== Rhodotorula toruloides RHTO_04309 (Aminotransferase, class V/Cysteine desulfurase) ==

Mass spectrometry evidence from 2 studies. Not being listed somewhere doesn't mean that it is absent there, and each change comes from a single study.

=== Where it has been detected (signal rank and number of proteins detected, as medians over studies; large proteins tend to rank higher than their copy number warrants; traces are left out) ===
cultured cells: no. 1200 of 2800 (1 study)

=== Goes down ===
Rhodotorula toruloides CBS 14 cells grown in batch bioreactor cultures under nitrogen limitation | xylose vs glucose as sole carbon source | 1.8× (n=3)
Rhodotorula toruloides cells grown on xylose in batch bioreactors | 168 h late stationary phase vs 48 h exponential phase | quantified only in Reference 48 h (n=3)